## Rattus norvegicus Pisd Phosphatidylserine decarboxylase proenzyme, mitochondrial

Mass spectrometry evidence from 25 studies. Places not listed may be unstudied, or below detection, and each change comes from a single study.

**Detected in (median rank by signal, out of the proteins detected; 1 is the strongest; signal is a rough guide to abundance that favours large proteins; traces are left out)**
• lateral septum: rank 1600 of 3800 (1 study)
• heart: rank 2200 of 5500 (4 studies, 1300 to 2500)
• left ventricle: rank 2300 of 5400 (1 study)
• right ventricle: rank 2300 of 5300 (1 study)
• spinal cord: rank 2800 of 6200 (3 studies, 2600 to 3500)
• heart left ventricle: rank 2200 of 3600 (2 studies, 2000 to 2300)
• frontal cortex: rank 2800 of 5800 (2 studies, 2500 to 3000)
• INS-1 832/13 cells: rank 2100 of 3200 (1 study)
• liver: rank 2500 of 4200 (4 studies, 1700 to 2900)
• glomerulus: rank 3100 of 6200 (1 study)
• hippocampus: rank 3700 of 8500 (2 studies, 3500 to 3900)
• prostate: rank 2600 of 3900 (1 study)
• kidney: rank 3800 of 7600 (2 studies, 2900 to 4700)
• right atrium: rank 3400 of 5700 (1 study)
• kidney tubules: rank 3500 of 5900 (1 study)
• left atrium: rank 3500 of 5600 (1 study)
• cultured neuronal cells: rank 3800 of 6300 (1 study)
• INS-1E cells: rank 5400 of 10000 (1 study)
• neurointermediate lobe of pituitary: rank 4700 of 7000 (1 study)

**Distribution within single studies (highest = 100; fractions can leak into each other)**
• left ventricle 100, right ventricle 84, right atrium 35, left atrium 32
• fractions of INS-1E cells: membranes 100, whole 33, nucleus 19

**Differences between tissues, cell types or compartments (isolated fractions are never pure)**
• membrane fraction vs total lysate — Rattus norvegicus INS-1E cells — 2.3x higher (n=3)
• left atrium vs left ventricle — heart tissue of rats — 2.8x lower (n=3)
• right atrium vs right ventricle — heart tissue of rats — 2.4x lower (n=3)